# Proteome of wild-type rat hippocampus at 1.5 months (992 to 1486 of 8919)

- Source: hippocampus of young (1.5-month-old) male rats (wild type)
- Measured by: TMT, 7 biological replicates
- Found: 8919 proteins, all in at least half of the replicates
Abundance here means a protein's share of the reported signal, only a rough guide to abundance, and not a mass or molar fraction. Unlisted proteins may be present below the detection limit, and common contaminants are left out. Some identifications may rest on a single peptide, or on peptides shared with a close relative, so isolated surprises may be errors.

- Arhgap39, Rho GTPase-activating protein 39  250 ppm
- Cacng8, Voltage-dependent calcium channel gamma-8 subunit  250 ppm
- Dip2b, Disco-interacting protein 2 homolog B  250 ppm
- Plcl1, Inactive phospholipase C-like protein 1  250 ppm
- Adsl, Adenylosuccinate lyase  250 ppm
- Tnks1bp1, Tankyrase 1 binding protein 1  250 ppm
- Wbp2, WW domain binding protein 2  250 ppm
- Iqsec2, IQ motif and Sec7 domain ArfGEF 2  250 ppm
- Numa1, Nuclear mitotic apparatus protein 1  250 ppm
- Rogdi, Protein rogdi homolog  250 ppm
- Gmfb, Glia maturation factor beta  250 ppm
- Ak3, GTP:AMP phosphotransferase AK3, mitochondrial  250 ppm
- Rhoa, Transforming protein RhoA  250 ppm
- Rapgef4  250 ppm
- Omg, Oligodendrocyte-myelin glycoprotein  250 ppm
- Sfxn5, Sideroflexin-5  250 ppm
- Elp1, Elongator complex protein 1  250 ppm
- Caprin1  240 ppm
- Cnrip1, CB1 cannabinoid receptor-interacting protein 1  240 ppm
- Cacna2d3, Voltage-dependent calcium channel subunit alpha-2/delta-3  240 ppm
- Atp5if1, ATPase inhibitor, mitochondrial  240 ppm
- Adss  240 ppm
- Vps53  240 ppm
- Nipsnap1, Nipsnap homolog 1  240 ppm
- Exoc8, Exocyst complex component 8  240 ppm
- Rhob, Rho-related GTP-binding protein RhoB  240 ppm
- Cdh2, Cadherin-2  240 ppm
- Sacm1l, Phosphatidylinositol-3-phosphatase SAC1  240 ppm
- Crat, Carnitine O-acetyltransferase  240 ppm
- Marcksl1, MARCKS-related protein  240 ppm
- Rab18, Ras-related protein Rab-18  240 ppm
- Scamp1, Secretory carrier-associated membrane protein  240 ppm
- Mfn2, Mitofusin 2  240 ppm
- Tardbp  240 ppm
- Lrpap1, Alpha-2-macroglobulin receptor-associated protein  240 ppm
- Thrap3, Thyroid hormone receptor-associated protein 3  240 ppm
- Rab5b, small monomeric GTPase  240 ppm
- Aifm1, Apoptosis-inducing factor 1, mitochondrial  240 ppm
- Cfl2, Cofilin 2  240 ppm
- Hsd17b4, Peroxisomal multifunctional enzyme type 2  240 ppm
- Dock9, Dedicator of cytokinesis 9  240 ppm
- Hnrnph2, Heterogeneous nuclear ribonucleoprotein H2  240 ppm
- Ndufa6, NADH dehydrogenase [ubiquinone] 1 alpha subcomplex subunit 6  240 ppm
- Dmtn, Dematin actin binding protein  240 ppm
- Gng3, Guanine nucleotide-binding protein subunit gamma  240 ppm
- Cacna1e  240 ppm
- App, Amyloid-beta precursor protein  240 ppm
- Aprt, Adenine phosphoribosyltransferase  240 ppm
- Aldh1b1, aldehyde dehydrogenase (NAD(+))  240 ppm
- Ndufa2, NADH dehydrogenase [ubiquinone] 1 alpha subcomplex subunit 2  240 ppm
- Snx2, Sorting nexin-2  240 ppm
- Rbm14, RNA-binding protein 14  240 ppm
- Septin8, Septin  240 ppm
- Taok1, Serine/threonine-protein kinase TAO1  240 ppm
- Ndufs4, NADH dehydrogenase [ubiquinone] iron-sulfur protein 4, mitochondrial  240 ppm
- Fus, Fus RNA binding protein  240 ppm
- Dnaja1, DnaJ homolog subfamily A member 1  240 ppm
- Gabbr1  240 ppm
- Csnk2a1, Casein kinase II subunit alpha  240 ppm
- Sod1, Superoxide dismutase [Cu-Zn]  240 ppm
- Hars1, Histidine--tRNA ligase, cytoplasmic  240 ppm
- Fga, Fibrinogen alpha chain  240 ppm
- Dnpep, Aspartyl aminopeptidase  240 ppm
- Flnc, Filamin-C  240 ppm
- Nedd4l, HECT-type E3 ubiquitin transferase  240 ppm
- Tomm34, Mitochondrial import receptor subunit TOM34  230 ppm
- Hmgb1l1, High mobility group box 1 like 5  230 ppm
- Fahd2a, Oxaloacetate tautomerase Fahd2a, mitochondrial  230 ppm
- Rpl30, Large ribosomal subunit protein eL30  230 ppm
- Map1s, Microtubule-associated protein 1S  230 ppm
- Llgl1, Lethal(2) giant larvae protein homolog 1  230 ppm
- Cadm1, Cell adhesion molecule 1  230 ppm
- Rpl32, Large ribosomal subunit protein eL32  230 ppm
- Plaa, Phospholipase A-2-activating protein  230 ppm
- Rpl26, Large ribosomal subunit protein uL24  230 ppm
- Hnrnpab, Heterogeneous nuclear ribonucleoprotein A/B  230 ppm
- Arhgap1, Rho GTPase activating protein 1  230 ppm
- Mtarc1, Mitochondrial amidoxime reducing component 1  230 ppm
- Ckm, Creatine kinase M-type  230 ppm
- Dip2c, Disco-interacting protein 2 homolog C  230 ppm
- Daam1, Dishevelled associated activator of morphogenesis 1  230 ppm
- Blmh, Bleomycin hydrolase  230 ppm
- Mtmr1, phosphatidylinositol-3,5-bisphosphate 3-phosphatase  230 ppm
- Cyb5r3, NADH-cytochrome b5 reductase 3  230 ppm
- Rras2, RAS related 2  230 ppm
- Atp5f1d, ATP synthase F(1) complex subunit delta, mitochondrial  230 ppm
- Enoph1, Enolase-phosphatase E1  230 ppm
- Lap3, Cytosol aminopeptidase  230 ppm
- Naa15, N(alpha)-acetyltransferase 15, NatA auxiliary subunit  230 ppm
- Lamc1, Laminin subunit gamma-1  230 ppm
- Cops2, COP9 signalosome complex subunit 2  230 ppm
- 6430548M08Rikl, RIKEN cDNA 6430548M08 gene like  230 ppm
- Tfrc, Transferrin receptor protein 1  230 ppm
- Ap2s1, AP-2 complex subunit sigma  230 ppm
- Rangap1, RAN GTPase activating protein 1  230 ppm
- Blvrb  230 ppm
- Fermt2, Fermitin family homolog 2 (Drosophila)  230 ppm
- Acy1a, Aminoacylase-1A  230 ppm
- Sec14l2, SEC14-like 2 (S. cerevisiae)  230 ppm
- Sgta, Small glutamine-rich tetratricopeptide repeat-containing protein alpha  230 ppm
- Psmc6, 26S proteasome regulatory subunit 10B  230 ppm
- Usp47, Ubiquitin carboxyl-terminal hydrolase 47  230 ppm
- Eif4h, Eukaryotic translation initiation factor 4H  230 ppm
- Dgkb, Diacylglycerol kinase  230 ppm
- Atxn2l, Atxn2l protein  230 ppm
- Col1a1, Collagen alpha-1(I) chain  230 ppm
- Fabp3, Fatty acid-binding protein, heart  230 ppm
- Mgll, Monoglyceride lipase  230 ppm
- Necap1, Adaptin ear-binding coat-associated protein 1  230 ppm
- Cul4b, Cullin-4B  230 ppm
- Homer3, Homer protein homolog 3  230 ppm
- Cars1, Cysteine--tRNA ligase, cytoplasmic  230 ppm
- Pafah1b2, Platelet-activating factor acetylhydrolase IB subunit alpha2  220 ppm
- Lmo7, LIM domain 7  220 ppm
- Xpo7, Exportin 7  220 ppm
- Agap3, ArfGAP with GTPase domain, ankyrin repeat and PH domain 3  220 ppm
- Chl1, Neural cell adhesion molecule L1-like protein  220 ppm
- Rps6, Small ribosomal subunit protein eS6  220 ppm
- Ndufa8, NADH dehydrogenase [ubiquinone] 1 alpha subcomplex subunit 8  220 ppm
- Cep170, Centrosomal protein of 170 kDa  220 ppm
- Ipo7, Importin 7  220 ppm
- Bzw1, eIF5-mimic protein 2  220 ppm
- Eif4g2  220 ppm
- Slc27a4, Arachidonate--CoA ligase  220 ppm
- Pck2, Phosphoenolpyruvate carboxykinase [GTP], mitochondrial  220 ppm
- Gpm6a, Neuronal membrane glycoprotein M6-a  220 ppm
- Prmt5, Protein arginine N-methyltransferase 5  220 ppm
- Ap3m2, AP-3 complex subunit mu-2  220 ppm
- Ddx19a, RNA helicase  220 ppm
- Btbd8, BTB/POZ domain-containing protein 8  220 ppm
- Arl8a, ADP-ribosylation factor like GTPase 8A  220 ppm
- Hadh, Hydroxyacyl-coenzyme A dehydrogenase, mitochondrial  220 ppm
- Pdpk1, 3-phosphoinositide-dependent protein kinase 1  220 ppm
- Slc1a4  220 ppm
- Snx1, Sorting nexin-1  220 ppm
- Fbxo41, F-box only protein 41  220 ppm
- Ubap2l  220 ppm
- Pdk2, [Pyruvate dehydrogenase (acetyl-transferring)] kinase isozyme 2, mitochondrial  220 ppm
- Clu, Clusterin  220 ppm
- Pdk3  220 ppm
- Gnai1, Guanine nucleotide-binding protein G(i) subunit alpha-1  220 ppm
- Atg2b, Autophagy related 2B  220 ppm
- Gdap1, Ganglioside-induced differentiation-associated protein 1  220 ppm
- Exoc6b, Exocyst complex component  220 ppm
- Pspc1, Paraspeckle component 1  220 ppm
- Eif2s2  220 ppm
- Lypla2, Acyl-protein thioesterase 2  220 ppm
- Syt7, Synaptotagmin-7  220 ppm
- Map2k4, Dual specificity mitogen-activated protein kinase kinase 4  220 ppm
- Stxbp5l, Syntaxin binding protein 5L  220 ppm
- Gad1, Glutamate decarboxylase 1  220 ppm
- Pccb  220 ppm
- Eif2s3, Eukaryotic translation initiation factor 2 subunit 3, X-linked  220 ppm
- Dlgap3, DLG associated protein 3  220 ppm
- Twf2, Twinfilin actin-binding protein 2  220 ppm
- Akr7a2, Aflatoxin B1 aldehyde reductase member 2  220 ppm
- G3bp2, Ras GTPase-activating protein-binding protein 2  220 ppm
- Rab3c, Ras-related protein Rab-3C  220 ppm
- Mapk8ip3, C-Jun-amino-terminal kinase-interacting protein 3  220 ppm
- Rnh1, Ribonuclease inhibitor  210 ppm
- Enah, Protein enabled homolog  210 ppm
- Nucb1, Nucleobindin-1  210 ppm
- Eftud2, 116 kDa U5 small nuclear ribonucleoprotein component  210 ppm
- Gak, Cyclin-G-associated kinase  210 ppm
- Ankfy1, Rabankyrin-5  210 ppm
- Brk1, Protein BRICK1  210 ppm
- Slc24a2, Sodium/potassium/calcium exchanger 2  210 ppm
- Sparcl1, SPARC-like protein 1  210 ppm
- Rps13, Small ribosomal subunit protein uS15  210 ppm
- Sec22b, Vesicle-trafficking protein SEC22b  210 ppm
- Mia3, MIA SH3 domain ER export factor 3  210 ppm
- Rpl29, Large ribosomal subunit protein eL29  210 ppm
- Apeh, Acylamino-acid-releasing enzyme  210 ppm
- Copb1, Coatomer subunit beta  210 ppm
- Fnbp1, Formin binding protein 1  210 ppm
- Trim3, RING-type E3 ubiquitin transferase  210 ppm
- Asns, Asparagine synthetase [glutamine-hydrolyzing]  210 ppm
- Arrb1, Beta-arrestin-1  210 ppm
- Nptxr, Neuronal pentraxin receptor  210 ppm
- Slc6a17, Sodium-dependent neutral amino acid transporter SLC6A17  210 ppm
- Snx5, Sorting nexin-5  210 ppm
- Hepacam, Hepatic and glial cell adhesion molecule  210 ppm
- Gpc1, Glypican-1  210 ppm
- Slc6a11, Sodium- and chloride-dependent GABA transporter 3  210 ppm
- Agk, Acylglycerol kinase, mitochondrial  210 ppm
- Nckipsd, NCK interacting protein with SH3 domain  210 ppm
- Ndufa7, NADH dehydrogenase [ubiquinone] 1 alpha subcomplex subunit 7  210 ppm
- Glg1, Golgi apparatus protein 1  210 ppm
- Ap1m1, AP-1 complex subunit mu-1  210 ppm
- Fam120a, Family with sequence similarity 120 member A  210 ppm
- Phactr1, Phosphatase and actin regulator 1  210 ppm
- Rpl19, Large ribosomal subunit protein eL19  210 ppm
- Padi2, Protein-arginine deiminase type-2  210 ppm
- Prickle2  210 ppm
- Rpl11, Large ribosomal subunit protein uL5  210 ppm
- Map7d1, MAP7 domain containing 1  210 ppm
- Arpc3, Actin-related protein 2/3 complex subunit 3  210 ppm
- Psmb5, Proteasome subunit beta  210 ppm
- Abcb1a, P-type phospholipid transporter  210 ppm
- Dgkz, Diacylglycerol kinase zeta  210 ppm
- Cacna1a, Voltage-dependent P/Q-type calcium channel subunit alpha  210 ppm
- Hagh, Hydroxyacylglutathione hydrolase, mitochondrial  210 ppm
- Adam23, ADAM metallopeptidase domain 23  210 ppm
- Psma5, Proteasome subunit alpha type  210 ppm
- Dlg1, Disks large homolog 1  210 ppm
- Fmnl2, Formin-like 2  210 ppm
- Sacs, Sacsin  210 ppm
- Ccdc6, Coiled-coil domain containing 6  210 ppm
- Pcyt2, Ethanolamine-phosphate cytidylyltransferase  210 ppm
- Hsd17b10, 3-hydroxyacyl-CoA dehydrogenase type-2  210 ppm
- Lcp1, Lymphocyte cytosolic protein 1  210 ppm
- Cmas, N-acylneuraminate cytidylyltransferase  210 ppm
- Csnk2b, Casein kinase II subunit beta  210 ppm
- Itpa, Inosine triphosphate pyrophosphatase  210 ppm
- Nlgn3, Neuroligin 3  200 ppm
- Numbl, Numb-like protein  200 ppm
- Ndrg4, NDRG family member 4  200 ppm
- Chchd6, MICOS complex subunit Mic25  200 ppm
- Ptgr2, Prostaglandin reductase 2  200 ppm
- Zzef1, Zinc finger ZZ-type and EF-hand domain containing 1  200 ppm
- Hras, GTPase HRas  200 ppm
- Actr10, Actin-related protein 10  200 ppm
- Enpp6, Glycerophosphocholine cholinephosphodiesterase ENPP6  200 ppm
- Tecr, Very-long-chain enoyl-CoA reductase  200 ppm
- Sf3b2, Splicing factor 3b, subunit 2  200 ppm
- Hdgf, Hepatoma-derived growth factor  200 ppm
- Tanc2, Tetratricopeptide repeat, ankyrin repeat and coiled-coil containing 2  200 ppm
- Khdrbs3, KH RNA binding domain containing, signal transduction associated 3  200 ppm
- Gapvd1, GTPase activating protein and VPS9 domains 1  200 ppm
- Ranbp1, RAN binding protein 1  200 ppm
- Ccdc88a, Coiled coil domain containing 88A  200 ppm
- Psmd4  200 ppm
- Osbpl1a, Oxysterol-binding protein-related protein 1  200 ppm
- Cyp46a1, Cyp46a1 protein  200 ppm
- Necab2, N-terminal EF-hand calcium-binding protein 2  200 ppm
- Prpsap2, Phosphoribosyl pyrophosphate synthase-associated protein 2  200 ppm
- Ctnna2, Catenin alpha-2  200 ppm
- Pin1, Peptidyl-prolyl cis-trans isomerase  200 ppm
- Srsf3  200 ppm
- Sugt1, Protein SGT1 homolog  200 ppm
- Flnb, Filamin B  200 ppm
- Akr1b10, aldose reductase  200 ppm
- Cnn3, Calponin-3  200 ppm
- Ntm  200 ppm
- C1qbp, Complement component 1 Q subcomponent-binding protein, mitochondrial  200 ppm
- Nans, N-acetylneuraminate-9-phosphate synthase  200 ppm
- Arhgap32, Rho GTPase activating protein 32  200 ppm
- Sri, LOC683667 protein  200 ppm
- Kpna3, Importin subunit alpha  200 ppm
- Osbp, Oxysterol-binding protein  200 ppm
- Ephx1, Epoxide hydrolase 1  200 ppm
- Zc2hc1a, Zinc finger C2HC domain-containing protein 1A  200 ppm
- Rabl6, RAB, member RAS oncogene family-like 6  200 ppm
- Lrrc47, Leucine rich repeat containing 47  200 ppm
- Epm2aip1, EPM2A interacting protein 1  200 ppm
- Ndufa5, NADH dehydrogenase [ubiquinone] 1 alpha subcomplex subunit 5  200 ppm
- Coro7, Coronin-7  200 ppm
- P11517, Hemoglobin subunit beta-2  200 ppm
- Sf3b1, Splicing factor 3B subunit 1  200 ppm
- Cyb5r1, NADH-cytochrome b5 reductase  200 ppm
- Epn1, Epsin 1  200 ppm
- Hmgcs1, Hydroxymethylglutaryl-CoA synthase, cytoplasmic  200 ppm
- Slc25a1, Tricarboxylate transport protein, mitochondrial  200 ppm
- Mat2a, S-adenosylmethionine synthase  200 ppm
- Grpel1, GrpE protein homolog 1, mitochondrial  200 ppm
- Pdxp, Chronophin  190 ppm
- Atp1b3, Sodium/potassium-transporting ATPase subunit beta-3  190 ppm
- Dagla, Diacylglycerol lipase-alpha  190 ppm
- Slc25a20  190 ppm
- Kbtbd11, Kelch repeat and BTB domain containing 11  190 ppm
- Dnajc5, DnaJ homolog subfamily C member 5  190 ppm
- Emc1, ER membrane protein complex subunit 1  190 ppm
- Tmed10, Transmembrane emp24 domain-containing protein 10  190 ppm
- Zwint, Outer kinetochore KNL1 complex subunit ZWINT  190 ppm
- Nap1l1, Nucleosome assembly protein 1-like 1  190 ppm
- Psd, Pleckstrin and Sec7 domain containing  190 ppm
- Mcu, Calcium uniporter protein  190 ppm
- Dbt, Dihydrolipoamide acetyltransferase component of pyruvate dehydrogenase complex  190 ppm
- Cplx1, Complexin-1  190 ppm
- Rpl31, Large ribosomal subunit protein eL31  190 ppm
- Ndufa12, NADH dehydrogenase [ubiquinone] 1 alpha subcomplex subunit 12  190 ppm
- Luzp1, Leucine zipper protein 1  190 ppm
- Prnp, Major prion protein  190 ppm
- Nucks1, Nuclear casein kinase and cyclin-dependent kinase substrate 1  190 ppm
- Sec23ip, SEC23-interacting protein  190 ppm
- Dynll2, Dynein light chain 2, cytoplasmic  190 ppm
- Tagln2, Transgelin-2  190 ppm
- Mapre1, Microtubule-associated protein RP/EB family member 1  190 ppm
- Grk2, G protein-coupled receptor kinase  190 ppm
- Hapln4, Hyaluronan and proteoglycan link protein 4  190 ppm
- Cit, Citron rho-interacting kinase  190 ppm
- Acadl, Long-chain specific acyl-CoA dehydrogenase, mitochondrial  190 ppm
- Vat1l, Vesicle amine transport 1-like  190 ppm
- Acin1, Apoptotic chromatin condensation inducer in the nucleus  190 ppm
- Rpl27, Large ribosomal subunit protein eL27  190 ppm
- Slc32a1, Vesicular inhibitory amino acid transporter  190 ppm
- Atxn10, Ataxin-10  190 ppm
- Elavl2, ELAV-like protein  190 ppm
- Psmd14  190 ppm
- Uba5, Ubiquitin-like modifier-activating enzyme 5  190 ppm
- Hacd3, Very-long-chain (3R)-3-hydroxyacyl-CoA dehydratase  190 ppm
- Acaa2, Acetyl-CoA acyltransferase 2  190 ppm
- Rpl18a, Large ribosomal subunit protein eL20  190 ppm
- Cox6c2, Cytochrome c oxidase subunit 6C-2  190 ppm
- Cast, Calpastatin  190 ppm
- Psmd13, 26S proteasome non-ATPase regulatory subunit 13  190 ppm
- Aimp1, Aminoacyl tRNA synthetase complex-interacting multifunctional protein 1  190 ppm
- Efr3b  190 ppm
- Arfgef3, ARFGEF family member 3  190 ppm
- Rpl12, Large ribosomal subunit protein uL11  190 ppm
- Shroom2, Shroom family member 2  190 ppm
- Me2, Malic enzyme  190 ppm
- Plcd1  190 ppm
- Dgkh, Diacylglycerol kinase  190 ppm
- Timm10, Mitochondrial import inner membrane translocase subunit Tim10  190 ppm
- Arhgap44, Rho GTPase-activating protein 44  190 ppm
- Acsl3, Fatty acid CoA ligase Acsl3  190 ppm
- Crk, Adapter molecule crk  190 ppm
- Ly6h, Lymphocyte antigen 6H  190 ppm
- Klc2, Kinesin light chain  190 ppm
- Ptpra, Receptor-type tyrosine-protein phosphatase alpha  190 ppm
- Srrm2, Serine/arginine repetitive matrix 2  190 ppm
- Fdxr, NADPH:adrenodoxin oxidoreductase, mitochondrial  190 ppm
- Cisd1, CDGSH iron-sulfur domain-containing protein 1  190 ppm
- Hnrnpf, Heterogeneous nuclear ribonucleoprotein F  190 ppm
- Bsg, Basigin  190 ppm
- Dynll1, Dynein light chain 1, cytoplasmic  190 ppm
- Nceh1, Neutral cholesterol ester hydrolase 1  190 ppm
- Nmt2, Glycylpeptide N-tetradecanoyltransferase  190 ppm
- Tpm4, Tropomyosin alpha-4 chain  190 ppm
- Shmt2, Serine hydroxymethyltransferase  190 ppm
- Sh3gl3, Endophilin-A3  190 ppm
- Uba6, Ubiquitin-like modifier-activating enzyme 6  190 ppm
- Cdc42bpa, Serine/threonine-protein kinase MRCK alpha  190 ppm
- Nln, Neurolysin, mitochondrial  190 ppm
- Abcb8, Mitochondrial potassium channel ATP-binding subunit  190 ppm
- Robo2, Roundabout guidance receptor 2  180 ppm
- Vapb, Vesicle-associated membrane protein-associated protein B  180 ppm
- Dnm2, Dynamin-2  180 ppm
- Eif2s1, Eukaryotic translation initiation factor 2 subunit 1  180 ppm
- Mgst3, Microsomal glutathione S-transferase 3  180 ppm
- Stam, Signal transducing adaptor molecule  180 ppm
- Ppm1a, Protein phosphatase 1A  180 ppm
- Camsap3, Calmodulin regulated spectrin-associated protein family, member 3  180 ppm
- Hmox2, Heme oxygenase 2  180 ppm
- Dhx15, RNA helicase  180 ppm
- Pcsk1n, Proprotein convertase subtilisin/kexin type 1 inhibitor  180 ppm
- Arhgef12, Rho guanine nucleotide exchange factor 12  180 ppm
- Ist1, IST1 homolog  180 ppm
- Rheb, GTP-binding protein Rheb  180 ppm
- Arfgap1, ADP-ribosylation factor GTPase-activating protein 1  180 ppm
- Vat1, Synaptic vesicle membrane protein VAT-1 homolog  180 ppm
- Dnajc11  180 ppm
- Elavl1, ELAV-like protein 1  180 ppm
- Uba2, SUMO-activating enzyme subunit 2  180 ppm
- Birc6, Dual E2 ubiquitin-conjugating enzyme/E3 ubiquitin-protein ligase BIRC6  180 ppm
- Sec24c, SEC24 homolog C, COPII coat complex component  180 ppm
- Tfg, RCG52996, isoform CRA_a  180 ppm
- Chd4, Chromodomain-helicase-DNA-binding protein 4  180 ppm
- Ndufb4, NADH dehydrogenase [ubiquinone] 1 beta subcomplex subunit 4  180 ppm
- Ruvbl1, RuvB-like 1  180 ppm
- Ampd3, AMP deaminase  180 ppm
- Atp5f1e, ATP synthase F(1) complex subunit epsilon, mitochondrial  180 ppm
- Syn3, Synapsin-3  180 ppm
- Picalm, Phosphatidylinositol-binding clathrin assembly protein  180 ppm
- Nisch, Nischarin  180 ppm
- Sccpdh, Saccharopine dehydrogenase-like oxidoreductase  180 ppm
- Nebl  180 ppm
- Smpd3, Sphingomyelin phosphodiesterase 3  180 ppm
- Wasl, Actin nucleation-promoting factor WASL  180 ppm
- Exoc7, Exocyst complex component 7  180 ppm
- Mtmr2, Phosphatidylinositol-3,5-bisphosphate 3-phosphatase MTMR2  180 ppm
- Vgf, Neurosecretory protein VGF  180 ppm
- Gart, Trifunctional purine biosynthetic protein adenosine-3  180 ppm
- Tbc1d24, TBC1 domain family member 24  180 ppm
- Pex5l, PEX5-related protein  180 ppm
- Ube3a, HECT-type E3 ubiquitin transferase  180 ppm
- Grm2, Metabotropic glutamate receptor 2  180 ppm
- Ak4, Adenylate kinase 4, mitochondrial  180 ppm
- Prune1, Exopolyphosphatase PRUNE1  180 ppm
- Stk24, Serine/threonine-protein kinase 24  180 ppm
- Psme1, Proteasome activator complex subunit 1  180 ppm
- Suclg2, Succinate--CoA ligase [GDP-forming] subunit beta, mitochondrial  180 ppm
- Acat2, Acetyl-CoA acetyltransferase, cytosolic  180 ppm
- Mapk3, Mitogen-activated protein kinase 3  180 ppm
- Tpd52l2, Tumor protein D54  180 ppm
- Efhd2, EF-hand domain-containing protein D2  180 ppm
- Ide, Insulin-degrading enzyme  180 ppm
- Snx12  180 ppm
- Ppp1r21, Protein phosphatase 1 regulatory subunit 21  180 ppm
- Scn2b, Sodium channel regulatory subunit beta-2  180 ppm
- Map2k6, mitogen-activated protein kinase kinase  180 ppm
- Ralgapa1, Ral GTPase-activating protein subunit alpha-1  180 ppm
- Sort1, Sortilin  180 ppm
- Rpl10, Large ribosomal subunit protein uL16  180 ppm
- Mmut, Methylmalonyl-CoA mutase, mitochondrial  180 ppm
- Mtch2, Mitochondrial carrier 2  180 ppm
- Cops5, COP9 signalosome complex subunit 5  180 ppm
- Kcnd2, A-type voltage-gated potassium channel KCND2  180 ppm
- Psmb6, Proteasome subunit beta type-6  180 ppm
- Aldh18a1  180 ppm
- Smc3, Structural maintenance of chromosomes protein  180 ppm
- Prrc2a, Protein PRRC2A  180 ppm
- Ptprn2, Receptor-type tyrosine-protein phosphatase N2  180 ppm
- Rpl13a, Large ribosomal subunit protein uL13  180 ppm
- Tnpo1, Transportin-1  180 ppm
- Tprg1l, Tumor protein p63-regulated gene 1-like protein  180 ppm
- Rpl18  170 ppm
- Akt3, non-specific serine/threonine protein kinase  170 ppm
- Dlgap2, Disks large-associated protein 2  170 ppm
- Gstz1, Maleylacetoacetate isomerase  170 ppm
- Wdr37, WD repeat-containing protein 37  170 ppm
- Rpl10a, Large ribosomal subunit protein uL1  170 ppm
- Pik3r4, Phosphoinositide 3-kinase regulatory subunit 4  170 ppm
- Ptpn23, Tyrosine-protein phosphatase non-receptor type 23  170 ppm
- Folh1, Glutamate carboxypeptidase 2  170 ppm
- Strn4  170 ppm
- Snta1, Alpha-1-syntrophin  170 ppm
- Edc4, Enhancer of mRNA-decapping protein 4  170 ppm
- Serpina1, Serpin family A member 1  170 ppm
- Plch2, Phosphoinositide phospholipase C  170 ppm
- Ngef, Ephexin-1  170 ppm
- Prmt1, Protein arginine N-methyltransferase 1  170 ppm
- Gna11, Guanine nucleotide-binding protein subunit alpha-11  170 ppm
- Snrnp70  170 ppm
- Plxnb2, Plexin B2  170 ppm
- Exoc5, Exocyst complex component 5  170 ppm
- Paics, Bifunctional phosphoribosylaminoimidazole carboxylase/phosphoribosylaminoimidazole succinocarboxamide synthetase  170 ppm
- Stx12, Syntaxin-12  170 ppm
- Stub1, E3 ubiquitin-protein ligase CHIP  170 ppm
- Synrg, Synergin gamma  170 ppm
- Abcd3, ATP-binding cassette sub-family D member 3  170 ppm
- Pdpr, Pyruvate dehydrogenase phosphatase regulatory subunit, mitochondrial  170 ppm
- Ruvbl2, RuvB-like helicase  170 ppm
- Atp5pf, ATP synthase peripheral stalk subunit F6, mitochondrial  170 ppm
- Etfa, Electron transfer flavoprotein subunit alpha, mitochondrial  170 ppm
- Sart3, Spliceosome associated factor 3, U4/U6 recycling protein  170 ppm
- Ipo9, Importin 9  170 ppm
- C2cd2l, RCG58016  170 ppm
- Pcp4, Calmodulin regulator protein PCP4  170 ppm
- Pde1a, Phosphodiesterase  170 ppm
- Gsta4, Glutathione S-transferase alpha-4  170 ppm
- Psmb7, Proteasome subunit beta type-7  170 ppm
- Faah, Fatty-acid amide hydrolase 1  170 ppm
- Scfd1, Sec1 family domain-containing protein 1  170 ppm
- Ndufs7  170 ppm
- Arf5, ADP-ribosylation factor 5  170 ppm
- Pdap1, 28 kDa heat- and acid-stable phosphoprotein  170 ppm
- Ppa2, inorganic diphosphatase  170 ppm
- Ecpas, Ecm29 proteasome adaptor and scaffold  170 ppm
- Gna13, Guanine nucleotide-binding protein subunit alpha-13  170 ppm
- Hspa2, Heat shock-related 70 kDa protein 2  170 ppm
- Agpat3, 1-acylglycerol-3-phosphate O-acyltransferase 3  170 ppm
- Pabpc4, Polyadenylate-binding protein  170 ppm
- Dusp3, Dual specificity protein phosphatase  170 ppm
- Rpl17, Large ribosomal subunit protein uL22  170 ppm
- Ndufb5, NADH dehydrogenase [ubiquinone] 1 beta subcomplex subunit 5, mitochondrial  170 ppm
- Copg1, Coatomer subunit gamma-1  170 ppm
- Tecpr1, Tectonin beta-propeller repeat-containing protein 1  170 ppm
- Cdk5, Cyclin-dependent kinase 5  170 ppm
- Ndufc2  170 ppm
- Dctn3, Dynactin 3-like 1  170 ppm
- Gng2  170 ppm
- Slc2a3  170 ppm
- Gpx4  170 ppm
- Eif3d, Eukaryotic translation initiation factor 3 subunit D  170 ppm
- Bcat1, Branched-chain-amino-acid aminotransferase, cytosolic  170 ppm
- Cops3, COP9 signalosome complex subunit 3  170 ppm
- Agpat4, 1-acyl-sn-glycerol-3-phosphate acyltransferase delta  170 ppm
- Septin11, Septin-11  170 ppm
- Gps1, G protein pathway suppressor 1  170 ppm
- Hibch, 3-hydroxyisobutyryl-CoA hydrolase, mitochondrial  170 ppm
- Rps8, Small ribosomal subunit protein eS8  170 ppm
- Skic3, SKI3 subunit of superkiller complex  170 ppm
- Cpt1a, Carnitine O-palmitoyltransferase 1, liver isoform  170 ppm
- Braf, non-specific serine/threonine protein kinase  170 ppm
- Sorl1, Sortilin-related receptor  170 ppm
- Aifm3, Apoptosis-inducing factor 3  170 ppm
- Dnaja4, DnaJ (Hsp40) homolog, subfamily A, member 4  170 ppm
- Adgrb1, Adhesion G protein-coupled receptor B1  170 ppm
- Prps1, Ribose-phosphate pyrophosphokinase 1  170 ppm
- Snx6, Sorting nexin  170 ppm
- Rptor, Regulatory associated protein of MTOR, complex 1  170 ppm
- Arhgap12, Rho GTPase-activating protein 12  170 ppm
- Mri1, Methylthioribose-1-phosphate isomerase  170 ppm
- Prex1, Phosphatidylinositol-3,4,5-trisphosphate-dependent Rac exchange factor 1  170 ppm
- Gss, Glutathione synthetase  170 ppm
- Cat, Catalase  170 ppm
- Golgb1, Golgin B1  170 ppm
- Psma2, Proteasome subunit alpha type-2  170 ppm
- Rpl23, Large ribosomal subunit protein uL14  170 ppm
- Arhgap5, Rho GTPase-activating protein 5  170 ppm
- Psmd8, 26S proteasome non-ATPase regulatory subunit 8  170 ppm
- Hsd17b12, Very-long-chain 3-oxoacyl-CoA reductase  160 ppm
- Adgrl3, Adhesion G protein-coupled receptor L3  160 ppm